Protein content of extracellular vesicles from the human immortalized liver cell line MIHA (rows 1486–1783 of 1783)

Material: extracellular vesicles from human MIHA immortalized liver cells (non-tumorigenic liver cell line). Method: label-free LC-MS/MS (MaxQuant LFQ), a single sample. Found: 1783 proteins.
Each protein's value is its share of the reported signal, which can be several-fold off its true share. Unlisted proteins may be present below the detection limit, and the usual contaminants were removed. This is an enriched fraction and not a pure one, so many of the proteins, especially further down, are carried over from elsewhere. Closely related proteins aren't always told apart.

Large neutral amino acids transporter small subunit 3 (SLC43A1): 20 ppm, usual location: cell membrane and apical cell membrane; Pyrroline-5-carboxylate reductase 1, mitochondrial (PYCR1): 20 ppm, usual location: mitochondrion; Serine-protein kinase ATM (ATM): 20 ppm, usual location: nucleus and cytoplasmic vesicle; Golgi-associated plant pathogenesis-related protein 1 (GLIPR2): 20 ppm, usual location: Golgi; Very low-density lipoprotein receptor (VLDLR): 20 ppm, usual location: cell membrane and membrane; DNA-directed RNA polymerase III subunit RPC1 (POLR3A): 20 ppm, usual location: nucleus and cytoplasm; AP-2 complex subunit sigma (AP2S1): 20 ppm, usual location: cell membrane and membrane; Cell division cycle protein 27 homolog (CDC27): 20 ppm, usual location: nucleus and cytoplasm.
Methionine aminopeptidase 1 (METAP1): 20 ppm, usual location: cytoplasm; Transmembrane protein 198 (TMEM198): 20 ppm, usual location: membrane and cell membrane; Adenosine 3'-phospho 5'-phosphosulfate transporter 1 (SLC35B2): 20 ppm, usual location: Golgi; Protein furry homolog-like (FRYL): 20 ppm; EGF-containing fibulin-like extracellular matrix protein 2 (EFEMP2): 20 ppm, usual location: secreted and extracellular space; Serine/arginine-rich splicing factor 5 (SRSF5): 20 ppm, usual location: nucleus; Protein eva-1 homolog B (EVA1B): 20 ppm, usual location: membrane; Rho guanine nucleotide exchange factor 1 (ARHGEF1): 20 ppm, usual location: cytoplasm and membrane.
Fatty acid CoA ligase Acsl3 (ACSL3): 19 ppm, usual location: mitochondrion and peroxisome; SUMO-activating enzyme subunit 1 (SAE1): 19 ppm, usual location: nucleus; Charged multivesicular body protein 3 (CHMP3): 19 ppm, usual location: cytoplasm and cytosol; Carboxypeptidase E (CPE): 19 ppm, usual location: cytoplasmic vesicle and secretory vesicle; U3 small nucleolar RNA-associated protein 15 homolog (UTP15): 19 ppm, usual location: nucleus and nucleolus; Heterogeneous nuclear ribonucleoprotein L-like (HNRNPLL): 19 ppm; Small nuclear ribonucleoprotein F (SNRPF): 19 ppm, usual location: cytoplasm and cytosol; Exocyst complex component 5 (EXOC5): 19 ppm, usual location: cytoplasm and midbody.
Ras-related protein Rab-9A (RAB9A): 19 ppm, usual location: cell membrane and endoplasmic reticulum; Plexin domain-containing protein 2 (PLXDC2): 19 ppm, usual location: membrane; WD repeat-containing protein 11 (WDR11): 19 ppm, usual location: cytoplasm and cytoskeleton; Sorting nexin-3 (SNX3/SNX12): 19 ppm, usual location: early endosome and cytoplasmic vesicle; PDZ and LIM domain protein 1 (PDLIM1): 19 ppm, usual location: cytoplasm and cytoskeleton; LIM and SH3 domain protein 1 (LASP1): 19 ppm, usual location: cytoplasm and cell cortex; Trifunctional enzyme subunit alpha, mitochondrial (HADHA): 19 ppm, usual location: mitochondrion; Enhancer of rudimentary homolog (ERH): 19 ppm, usual location: nucleus.
MARCKS-related protein (MARCKSL1): 19 ppm, usual location: cytoplasm and cytoskeleton; Heterogeneous nuclear ribonucleoprotein H3 (HNRNPH3): 18 ppm, usual location: nucleus; Vesicle transport through interaction with t-SNAREs homolog 1A (VTI1A): 18 ppm, usual location: cytoplasmic vesicle and Golgi; H(+)/Cl(-) exchange transporter 7 (CLCN7): 18 ppm, usual location: lysosome; Tyrosine-protein kinase CSK (CSK): 18 ppm, usual location: cytoplasm and cell membrane; Symplekin (SYMPK): 18 ppm, usual location: cytoplasm and cytoskeleton; Rho-related GTP-binding protein RhoG (RHOG): 18 ppm, usual location: cell membrane; Sodium-dependent multivitamin transporter (SLC5A6): 18 ppm, usual location: cell membrane and apical cell membrane.
Phosphoinositide 3-kinase regulatory subunit 4 (PIK3R4): 18 ppm, usual location: late endosome and cytoplasmic vesicle; Ubiquitin-conjugating enzyme E2 G2 (UBE2G2): 18 ppm, usual location: endoplasmic reticulum and lipid droplet; Collagen alpha-2(I) chain (COL1A2): 18 ppm, usual location: secreted and extracellular space; V-type proton ATPase subunit G 1 (ATP6V1G1/ATP6V1G2): 18 ppm, usual location: apical cell membrane; ADP-ribosylation factor 6 (ARF6): 18 ppm, usual location: cytoplasm and cytosol; Extended synaptotagmin-1 (ESYT1): 18 ppm, usual location: endoplasmic reticulum and cell membrane; Phospholipid phosphatase 3 (PLPP3): 18 ppm, usual location: cell membrane and basolateral cell membrane; Stanniocalcin-2 (STC2): 18 ppm, usual location: secreted.
Ras-related protein Rab-2B (RAB2B): 18 ppm, usual location: cell membrane and endoplasmic reticulum; SWI/SNF-related matrix-associated actin-dependent regulator of chromatin subfamily D member 2 (SMARCD2): 18 ppm, usual location: nucleus; LLGL scribble cell polarity complex component 2 (LLGL2): 18 ppm, usual location: cytoplasm; Pre-mRNA-splicing factor ATP-dependent RNA helicase PRP16 (DHX38): 18 ppm, usual location: nucleus; Exocyst complex component 1 (EXOC1): 18 ppm, usual location: midbody and midbody ring; Polypeptide N-acetylgalactosaminyltransferase 1 (GALNT1): 18 ppm, usual location: Golgi and secreted; Plasma membrane calcium-transporting ATPase 4 (ATP2B4): 18 ppm, usual location: cell membrane and cell projection; ATPase family AAA domain-containing protein 2 (ATAD2): 18 ppm, usual location: nucleus.
Replication factor C subunit 3 (RFC3): 18 ppm, usual location: nucleus; Xaa-Pro aminopeptidase 1 (XPNPEP1): 17 ppm, usual location: cytoplasm and cytosol; tRNA (adenine(58)-N(1))-methyltransferase catalytic subunit TRMT61A (TRMT61A): 17 ppm, usual location: nucleus; C4b-binding protein alpha chain (C4BPA): 17 ppm, usual location: secreted; EARP and GARP complex-interacting protein 1 (EIPR1): 17 ppm, usual location: Golgi; Dual specificity mitogen-activated protein kinase kinase 2 (MAP2K2): 17 ppm, usual location: cytoplasm and membrane; Exosome complex exonuclease RRP44 (DIS3): 17 ppm, usual location: cytoplasm and nucleus; STEAP1 protein (STEAP1): 17 ppm, usual location: endosome membrane and cell membrane.
Diacylglycerol lipase-beta (DAGLB): 17 ppm, usual location: cell membrane; Sodium-dependent phosphate transporter 2 (SLC20A2): 17 ppm, usual location: cell membrane and apical cell membrane; Condensin complex subunit 1 (NCAPD2): 17 ppm, usual location: nucleus and cytoplasm; Soluble scavenger receptor cysteine-rich domain-containing protein SSC5D (SSC5D): 16 ppm, usual location: secreted and cytoplasm; Ubiquitin carboxyl-terminal hydrolase 47 (USP47): 16 ppm, usual location: cytoplasm; Glycerol-3-phosphate dehydrogenase [NAD(+)], cytoplasmic (GPD1): 16 ppm, usual location: cytoplasm; Calcium-transporting ATPase type 2C member 1 (ATP2C1): 16 ppm, usual location: Golgi; SRSF protein kinase 1 (SRPK1): 16 ppm, usual location: cytoplasm and nucleus.
Prenylated Rab acceptor protein 1 (RABAC1): 16 ppm, usual location: cell membrane and cytoplasm; High mobility group protein B1 (HMGB1/HMGB1P1): 16 ppm, usual location: nucleus and chromosome; Transducin beta-like protein 2 (TBL2): 16 ppm; EGF-containing fibulin-like extracellular matrix protein 1 (EFEMP1): 16 ppm, usual location: secreted and extracellular space; Transcriptional repressor p66-beta (GATAD2B): 16 ppm, usual location: nucleus and chromosome; Xaa-Pro dipeptidase (PEPD): 16 ppm; Secretory carrier-associated membrane protein 1 (SCAMP1): 16 ppm, usual location: Golgi and recycling endosome membrane; Ras-related protein Rab-17 (RAB17): 15 ppm, usual location: recycling endosome membrane and melanosome.
CD2-associated protein (CD2AP): 15 ppm, usual location: cytoplasm and cytoskeleton; RNA-binding protein 25 (RBM25): 15 ppm, usual location: nucleus and cytoplasm; Mitochondrial disaggregase (CLPB): 15 ppm, usual location: mitochondrion; Protein sprouty homolog 4 (SPRY4): 15 ppm, usual location: cytoplasm and cell projection; Long-chain-fatty-acid--CoA ligase 5 (ACSL5): 15 ppm, usual location: mitochondrion and endoplasmic reticulum; Equilibrative nucleoside transporter 1 (SLC29A1): 15 ppm, usual location: basolateral cell membrane and apical cell membrane; Post-GPI attachment to proteins factor 6 (PGAP6): 15 ppm, usual location: cell membrane and lysosome; E3 ubiquitin-protein ligase RNF167 (RNF167): 15 ppm, usual location: lysosome and endosome membrane.
Secernin-1 (SCRN1): 15 ppm, usual location: cytoplasm; Queuosine 5'-phosphate N-glycosylase/hydrolase (QNG1): 15 ppm; Ran-binding protein 9 (RANBP9): 15 ppm, usual location: cytoplasm and nucleus; Protein numb homolog (NUMB): 15 ppm, usual location: cell membrane and endosome membrane; Glutathione S-transferase A2 (GSTA2/GSTA1): 15 ppm, usual location: cytoplasm; AT-rich interactive domain-containing protein 3A (ARID3A): 15 ppm, usual location: nucleus and cytoplasm; Inositol-3-phosphate synthase 1 (ISYNA1): 15 ppm, usual location: cytoplasm; Tumor necrosis factor receptor superfamily member 21 (TNFRSF21): 14 ppm, usual location: cell membrane.
E3 ubiquitin-protein ligase KCMF1 (KCMF1): 14 ppm, usual location: cytoplasm and late endosome; Replication factor C subunit 1 (RFC1): 14 ppm, usual location: nucleus; Putative RNA-binding protein Luc7-like 2 (LUC7L2): 14 ppm, usual location: nucleus and nucleoplasm; WD repeat-containing protein 36 (WDR36): 14 ppm, usual location: nucleus and nucleolus; Bone morphogenetic protein receptor type-1A (BMPR1A): 14 ppm, usual location: cell membrane and cell surface; Phospholipid scramblase 3 (PLSCR3): 14 ppm, usual location: mitochondrion and nucleus; Solute carrier family 12 member 9 (SLC12A9): 14 ppm, usual location: cell membrane and lysosome; P2X purinoceptor 4 (P2RX4): 14 ppm, usual location: cell membrane and lysosome.
Protein FAM3C (FAM3C): 14 ppm, usual location: secreted and cytoplasmic vesicle; Rab3 GTPase-activating protein non-catalytic subunit (RAB3GAP2): 14 ppm, usual location: cytoplasm and endoplasmic reticulum; Unconventional myosin-Ie (MYO1E/MYO1F): 14 ppm, usual location: cytoplasm and cytoskeleton; H(+)/Cl(-) exchange transporter 6 (CLCN6): 14 ppm, usual location: late endosome membrane; Xaa-Arg dipeptidase (PM20D2): 14 ppm; Lamina-associated polypeptide 2, isoform alpha (TMPO): 14 ppm, usual location: nucleus and chromosome; Ubiquitin carboxyl-terminal hydrolase isozyme L5 (UCHL5): 14 ppm, usual location: cytoplasm and nucleus; Protein NEDD1 (NEDD1): 14 ppm, usual location: cytoplasm and cytoskeleton.
1,4-alpha-glucan-branching enzyme (GBE1): 14 ppm; Myristoylated alanine-rich C-kinase substrate (MARCKS): 13 ppm, usual location: cell membrane and cytoplasm; DNA topoisomerase 2-beta (TOP2B): 13 ppm, usual location: nucleus and nucleolus; Ectonucleoside triphosphate diphosphohydrolase 2 (ENTPD2): 13 ppm, usual location: cell membrane and endoplasmic reticulum; GMP reductase 2 (GMPR2): 13 ppm; Serine/threonine-protein kinase SMG1 (SMG1): 13 ppm, usual location: nucleus and cytoplasm; Protein YIPF3 (YIPF3): 13 ppm, usual location: cell membrane and cytoplasm; Plakophilin-2 (PKP2): 13 ppm, usual location: nucleus and cell junction.
Integrin alpha-1 (ITGA1): 13 ppm, usual location: membrane; Interferon-inducible double-stranded RNA-dependent protein kinase activator A (PRKRA): 13 ppm, usual location: cytoplasm and perinuclear region; Lon protease homolog, mitochondrial (LONP1): 13 ppm, usual location: mitochondrion; Clathrin interactor 1 (CLINT1): 13 ppm, usual location: cytoplasm and perinuclear region; Exocyst complex component 8 (EXOC8): 13 ppm, usual location: cytoplasm and perinuclear region; Progranulin (GRN): 13 ppm, usual location: secreted and lysosome; Sodium bicarbonate cotransporter 3 (SLC4A7): 12 ppm, usual location: basolateral cell membrane and apical cell membrane; Low-density lipoprotein receptor-related protein 10 (LRP10): 12 ppm, usual location: membrane and coated pit.
TNFAIP3-interacting protein 1 (TNIP1): 12 ppm, usual location: cytoplasm and nucleus; Receptor tyrosine-protein kinase erbB-3 (ERBB3): 12 ppm, usual location: cell membrane and secreted; E3 ubiquitin-protein ligase ZNRF3 (ZNRF3): 12 ppm, usual location: cell membrane; E3 ubiquitin-protein ligase NEDD4 (NEDD4): 12 ppm, usual location: cytoplasm and nucleus; Transmembrane protein 51 (TMEM51): 12 ppm, usual location: membrane; Glycerol kinase 3 (GK3/GK): 12 ppm, usual location: mitochondrion and cytoplasm; Plasma serine protease inhibitor (SERPINA5): 12 ppm, usual location: secreted and extracellular space; Integrator complex subunit 4 (INTS4): 12 ppm, usual location: nucleus and cytoplasm.
Sphingomyelin phosphodiesterase (SMPD1): 12 ppm, usual location: lysosome and lipid droplet; Polynucleotide 5'-hydroxyl-kinase NOL9 (NOL9): 12 ppm, usual location: nucleus and nucleolus; Paired amphipathic helix protein Sin3a (SIN3A): 12 ppm, usual location: nucleus and nucleolus; Zinc finger Ran-binding domain-containing protein 2 (ZRANB2): 12 ppm, usual location: nucleus; STAM-binding protein (STAMBP): 12 ppm, usual location: nucleus and membrane; Tax1-binding protein 1 (TAX1BP1): 12 ppm, usual location: cytoplasm and mitochondrion; Myb-binding protein 1A (MYBBP1A): 12 ppm, usual location: cytoplasm and nucleus; CCR4-NOT transcription complex subunit 7 (CNOT7): 11 ppm, usual location: nucleus and cytoplasm.
Endophilin-B1 (SH3GLB1): 11 ppm, usual location: cytoplasm and Golgi; Elongator complex protein 2 (ELP2): 11 ppm, usual location: cytoplasm and nucleus; Proteinase-activated receptor 1 (F2R): 11 ppm, usual location: cell membrane; Thioredoxin-dependent peroxide reductase, mitochondrial (PRDX3): 11 ppm, usual location: mitochondrion and cytoplasm; Ras-related protein Rab-12 (RAB12): 11 ppm, usual location: recycling endosome membrane and lysosome; Pre-mRNA-splicing factor SYF1 (XAB2): 11 ppm, usual location: nucleus; Calpain-5 (CAPN5): 11 ppm; Replication factor C subunit 5 (RFC5): 11 ppm, usual location: nucleus.
Sarcosine dehydrogenase, mitochondrial (SARDH): 11 ppm, usual location: mitochondrion; SWI/SNF-related matrix-associated actin-dependent regulator of chromatin subfamily A member 1 (SMARCA1): 11 ppm, usual location: nucleus and chromosome; Misshapen-like kinase 1 (MINK1): 11 ppm, usual location: cytoplasm and postsynaptic density; ATP-binding cassette sub-family C member 10 (ABCC10): 10 ppm, usual location: cell membrane and basolateral cell membrane; Mediator of RNA polymerase II transcription subunit 23 (MED23): 10 ppm, usual location: nucleus; Mitochondrial import inner membrane translocase subunit TIM50 (TIMM50): 10 ppm, usual location: mitochondrion and nucleus; Calcium/manganese antiporter SLC30A10 (SLC30A10): 10 ppm, usual location: cell membrane and Golgi; E3 ubiquitin-protein ligase ARIH2 (ARIH2): 10 ppm, usual location: nucleus and cytoplasm.
T-cell antigen CD7 (CD7): 10 ppm, usual location: membrane; Rho GTPase-activating protein 18 (ARHGAP18): 10 ppm, usual location: cytoplasm; Alcohol dehydrogenase 6 (ADH6): 9.9 ppm, usual location: cytoplasm; DBIRD complex subunit ZNF326 (ZNF326): 9.9 ppm, usual location: nucleus; Serine/threonine-protein kinase PRP4 homolog (PRP4K): 9.8 ppm, usual location: nucleus and chromosome; Telomere-associated protein RIF1 (RIF1): 9.8 ppm, usual location: nucleus and chromosome; Copper-transporting ATPase 2 (ATP7B): 9.6 ppm, usual location: Golgi and late endosome; Importin subunit alpha-4 (KPNA3): 9.6 ppm, usual location: cytoplasm and nucleus.
Armadillo repeat-containing protein 8 (ARMC8): 9.6 ppm, usual location: nucleus and cytoplasm; Dehydrogenase/reductase SDR family member 11 (DHRS11): 9.6 ppm, usual location: secreted; Plasmalemma vesicle-associated protein (PLVAP): 9.5 ppm, usual location: cell membrane and membrane; Na(+)/H(+) exchange regulatory cofactor NHE-RF3 (PDZK1): 9.5 ppm, usual location: membrane and cell membrane; Unconventional myosin-Id (MYO1D): 9.5 ppm, usual location: cytoplasm and perikaryon; Midasin (MDN1): 9.4 ppm, usual location: nucleus and nucleolus; Cadherin-1 (CDH1): 9.3 ppm, usual location: cell junction and adherens junction; Disheveled-associated activator of morphogenesis 1 (DAAM1): 9.3 ppm, usual location: cytoplasm and cytoskeleton.
Sortilin-related receptor (SORL1): 9.3 ppm, usual location: Golgi and endosome membrane; Thymidine phosphorylase (TYMP): 9.1 ppm; Integrator complex subunit 1 (INTS1): 9 ppm, usual location: nucleus; Eukaryotic translation initiation factor 4H (EIF4H): 8.9 ppm, usual location: cytoplasm and perinuclear region; Crk-like protein (CRKL): 8.8 ppm; RNA-binding protein EWS (EWSR1): 8.8 ppm, usual location: nucleus and cytoplasm; Disco-interacting protein 2 homolog A (DIP2A): 8.8 ppm, usual location: cell membrane and mitochondrion; Catalase (CAT): 8.7 ppm, usual location: peroxisome.
UDP-N-acetylhexosamine pyrophosphorylase-like protein 1 (UAP1L1): 8.7 ppm; Vesicle-associated membrane protein-associated protein A (VAPA): 8.7 ppm, usual location: endoplasmic reticulum and cell membrane; Carboxypeptidase N catalytic chain (CPN1): 8.6 ppm, usual location: secreted and extracellular space; WD repeat-containing protein 91 (WDR91): 8.6 ppm, usual location: early endosome membrane and late endosome membrane; Microtubule-associated protein 4 (MAP4): 8.6 ppm, usual location: cytoplasm and cytoskeleton; Mannosyl-oligosaccharide glucosidase (MOGS): 8.5 ppm, usual location: endoplasmic reticulum; Prelamin-A/C (LMNA): 8.5 ppm, usual location: nucleus and nucleoplasm; Calumenin (CALU): 8.4 ppm, usual location: endoplasmic reticulum and Golgi.
Protein lin-7 homolog C (LIN7C/LIN7A): 8.3 ppm, usual location: cell membrane and basolateral cell membrane; Small ubiquitin-related modifier 1 (SUMO1): 8.2 ppm, usual location: nucleus and cytoplasm; Dual E2 ubiquitin-conjugating enzyme/E3 ubiquitin-protein ligase BIRC6 (BIRC6): 8.1 ppm, usual location: Golgi and endosome; WD repeat-containing protein 75 (WDR75): 8.1 ppm, usual location: nucleus and nucleolus; U1 small nuclear ribonucleoprotein 70 kDa (SNRNP70): 8.1 ppm, usual location: nucleus and nucleoplasm; TELO2-interacting protein 1 homolog (TTI1): 8.1 ppm, usual location: cytoplasm; Cyclin-dependent kinase 11A (CDC2L2): 8 ppm; Cell division cycle protein 23 homolog (CDC23): 8 ppm.
Formin-like protein 2 (FMNL2): 8 ppm, usual location: cytoplasm; Vacuolar protein sorting-associated protein 53 homolog (VPS53): 8 ppm, usual location: Golgi and endosome membrane; BCL2/adenovirus E1B 19 kDa protein-interacting protein 3 (BNIP3): 8 ppm, usual location: mitochondrion; Unconventional myosin-Vc (MYO5C): 7.8 ppm; Ribosomal biogenesis protein LAS1L (LAS1L): 7.7 ppm, usual location: nucleus and nucleolus; Small COPII coat GTPase SAR1B (SAR1B): 7.6 ppm, usual location: endoplasmic reticulum and Golgi; Metalloreductase STEAP2 (STEAP2): 7.4 ppm, usual location: endosome membrane and cell membrane; Beta-2-syntrophin (SNTB2): 7.4 ppm, usual location: membrane and cytoplasmic vesicle.
Polyadenylate-binding protein 4 (PABPC4): 7.4 ppm, usual location: cytoplasm; Exocyst complex component 2 (EXOC2): 7.4 ppm, usual location: midbody and midbody ring; Coronin-2A (CORO2A): 7.3 ppm; Coiled-coil domain-containing protein 93 (CCDC93): 7.3 ppm, usual location: early endosome; Platelet glycoprotein 4 (CD36): 7.3 ppm, usual location: cell membrane and membrane raft; Sister chromatid cohesion protein PDS5 homolog A (PDS5A): 7.3 ppm, usual location: nucleus; Equilibrative nucleoside transporter 3 (SLC29A3): 7.2 ppm, usual location: lysosome and late endosome membrane; Adenylate cyclase type 9 (ADCY9): 7.2 ppm, usual location: cell membrane.
Zinc finger protein RFP (TRIM27): 7.1 ppm, usual location: nucleus and cytoplasm; General transcription factor 3C polypeptide 5 (GTF3C5): 7 ppm, usual location: nucleus; Retinoid-inducible serine carboxypeptidase (SCPEP1): 7 ppm, usual location: secreted; Insulin receptor (INSR): 6.9 ppm, usual location: cell membrane and late endosome; Vacuolar fusion protein CCZ1 homolog (CCZ1/CCZ1B): 6.9 ppm, usual location: lysosome; E3 ubiquitin-protein ligase CHIP (STUB1): 6.6 ppm, usual location: cytoplasm and nucleus; Nucleolar complex protein 2 homolog (NOC2L): 6.6 ppm, usual location: nucleus and nucleoplasm; Myotubularin-related protein 12 (MTMR12): 6.6 ppm, usual location: cytoplasm and sarcoplasmic reticulum.
Protein MON2 homolog (MON2): 6.6 ppm, usual location: early endosome membrane; RNA polymerase II-associated factor 1 homolog (PAF1): 6.6 ppm, usual location: nucleus; Ferroptosis suppressor protein 1 (AIFM2): 6.6 ppm, usual location: lipid droplet and cell membrane; SPARC-related modular calcium-binding protein 1 (SMOC1): 6.5 ppm, usual location: secreted and extracellular space; EKC/KEOPS complex subunit TP53RK (TP53RK): 6.5 ppm, usual location: cytoplasm and nucleus; Malonyl-CoA-acyl carrier protein transacylase, mitochondrial (MCAT): 6.1 ppm, usual location: mitochondrion; EH domain-binding protein 1 (EHBP1): 6.1 ppm, usual location: cytoplasm and membrane; Sorting nexin-4 (SNX4): 6 ppm, usual location: early endosome membrane.
Cell division cycle protein 16 homolog (CDC16): 6 ppm, usual location: cytoplasm and cytoskeleton; Nuclear pore complex protein Nup93 (NUP93): 5.9 ppm, usual location: nucleus and nuclear pore complex; Nucleolar protein 9 (NOP9): 5.9 ppm; 3-hydroxyacyl-CoA dehydrogenase type-2 (HSD17B10): 5.9 ppm, usual location: mitochondrion; Transformation/transcription domain-associated protein (TRRAP): 5.8 ppm, usual location: nucleus; Unconventional myosin-Vb (MYO5B): 5.7 ppm, usual location: cytoplasm; Coiled-coil and C2 domain-containing protein 1A (CC2D1A): 5.6 ppm, usual location: cytoplasm and nucleus; DNA primase large subunit (PRIM2): 5.5 ppm.
PDZ domain-containing protein GIPC2 (GIPC2): 5.5 ppm, usual location: cytoplasm; Golgi-specific brefeldin A-resistance guanine nucleotide exchange factor 1 (GBF1): 5.4 ppm, usual location: Golgi and endoplasmic reticulum; Sorcin (SRI): 5.3 ppm, usual location: cytoplasm and sarcoplasmic reticulum membrane; Anaphase-promoting complex subunit 5 (ANAPC5): 5.3 ppm, usual location: nucleus and cytoplasm; Transmembrane protein 45B (TMEM45B): 5.2 ppm, usual location: endosome membrane and lysosome; Cyclin-dependent kinase 5 (CDK5): 5.1 ppm, usual location: cytoplasm and nucleus; Serine/threonine-protein kinase MRCK beta (CDC42BPB): 5 ppm, usual location: cytoplasm and cell membrane; Set1/Ash2 histone methyltransferase complex subunit ASH2 (ASH2L): 5 ppm, usual location: nucleus.
Gamma-tubulin complex component 6 (TUBGCP6): 5 ppm, usual location: cytoplasm and cytoskeleton; Neurofibromin (NF1): 4.9 ppm, usual location: nucleus and nucleolus; GTPase-activating protein and VPS9 domain-containing protein 1 (GAPVD1): 4.9 ppm, usual location: membrane and endosome; Angio-associated migratory cell protein (AAMP): 4.8 ppm, usual location: cell membrane and cytoplasm; Coiled-coil domain-containing protein 50 (CCDC50): 4.7 ppm, usual location: cytoplasm; Sedoheptulokinase (SHPK): 4.7 ppm, usual location: cytoplasm; Integrator complex subunit 5 (INTS5): 4.6 ppm, usual location: nucleus and cytoplasm; Small VCP/p97-interacting protein (SVIP): 4.6 ppm, usual location: membrane and smooth endoplasmic reticulum membrane.
Protein YIPF6 (YIPF6): 4.6 ppm, usual location: Golgi; Transducin beta-like protein 3 (TBL3): 4.5 ppm, usual location: nucleus and nucleolus; Methionine--tRNA ligase, mitochondrial (MARS2): 4.4 ppm, usual location: mitochondrion; Calcium and integrin-binding protein 1 (CIB1): 4.4 ppm, usual location: membrane and cell membrane; Battenin (CLN3): 4.4 ppm, usual location: lysosome and late endosome; Bystin (BYSL): 4.3 ppm, usual location: cytoplasm and nucleus; Phospholipid-transporting ATPase ABCA1 (ABCA1): 4.3 ppm, usual location: cell membrane and endosome; Phosphatidylinositol 4-kinase type 2-beta (PI4K2B): 4.2 ppm, usual location: cytoplasm and cytosol.
TRPM8 channel-associated factor 1 (TCAF1): 4.2 ppm, usual location: cell membrane; Calponin-2 (CNN2): 4.2 ppm; Tripartite motif-containing protein 14 (TRIM14): 3.8 ppm, usual location: mitochondrion and cytoplasmic vesicle; Proprotein convertase subtilisin/kexin type 5 (PCSK5): 3.7 ppm, usual location: secreted and endomembrane system; Testis-expressed protein 10 (TEX10): 3.7 ppm, usual location: nucleus and nucleoplasm; Beclin-1 (BECN1): 3.5 ppm, usual location: cytoplasm and Golgi; Epidermal growth factor receptor substrate 15-like 1 (EPS15L1): 3.5 ppm, usual location: cell membrane and nucleus; Ras GTPase-activating protein 3 (RASA3): 3.2 ppm, usual location: cell membrane.
NF-X1-type zinc finger protein NFXL1 (NFXL1): 3.2 ppm, usual location: membrane; Transient receptor potential cation channel subfamily V member 2 (TRPV2): 3.2 ppm, usual location: cell membrane and cytoplasm; Serine/threonine-protein kinase TBK1 (TBK1): 3.1 ppm, usual location: cytoplasm; Protein Hook homolog 1 (HOOK1): 2.9 ppm, usual location: cytoplasm and cytoskeleton; Tyrosine-protein kinase FRK (FRK): 2.9 ppm, usual location: cytoplasm and nucleus; CDK5 regulatory subunit-associated protein 3 (CDK5RAP3): 2.9 ppm, usual location: endoplasmic reticulum and cytoplasm; Interleukin-17 receptor B (IL17RB): 2.8 ppm, usual location: cell membrane and secreted; Pre-mRNA-splicing factor ATP-dependent RNA helicase DHX16 (DHX16): 2.8 ppm, usual location: nucleus and nucleoplasm.
SWI/SNF-related matrix-associated actin-dependent regulator of chromatin subfamily E member 1 (SMARCE1): 2.8 ppm, usual location: nucleus; Kunitz-type protease inhibitor 1 (SPINT1): 2.8 ppm, usual location: secreted and cytoplasm; Interleukin-4 receptor subunit alpha (IL4R): 2.7 ppm, usual location: cell membrane and secreted; DNA-binding protein REPIN1 (REPIN1): 2.7 ppm, usual location: nucleus and cytoplasm; Phospholipid-transporting ATPase IH (ATP11A): 2.6 ppm, usual location: cell membrane and early endosome; Cleavage and polyadenylation specificity factor subunit 3 (CPSF3): 2.5 ppm, usual location: nucleus; mRNA-decapping enzyme 1A (DCP1A): 2.5 ppm, usual location: cytoplasm and p-body; Arf-GAP with Rho-GAP domain, ANK repeat and PH domain-containing protein 1 (ARAP1): 2.3 ppm, usual location: cytoplasm and Golgi.
SWI/SNF complex subunit SMARCC1 (SMARCC1): 2.1 ppm, usual location: nucleus and cytoplasm; Cleavage stimulation factor subunit 3 (CSTF3): 2.1 ppm, usual location: nucleus; Tubulointerstitial nephritis antigen-like (TINAGL1): 1.9 ppm, usual location: secreted; Kinesin-like protein KIF11 (KIF11): 1.9 ppm, usual location: cytoplasm and cytoskeleton; Pericentriolar material 1 protein (PCM1): 1.9 ppm, usual location: cytoplasm and cytoskeleton; Cadherin-related family member 2 (CDHR2): 1.8 ppm, usual location: apical cell membrane and cell projection; Integrator complex subunit 7 (INTS7): 1.5 ppm, usual location: nucleus and chromosome; Nonsense-mediated mRNA decay factor SMG8 (SMG8): 1.2 ppm.
U3 small nucleolar ribonucleoprotein protein IMP3 (IMP3): 1.1 ppm, usual location: nucleus and nucleolus; Dedicator of cytokinesis protein 4 (DOCK4): 1.1 ppm, usual location: cell membrane and cell projection.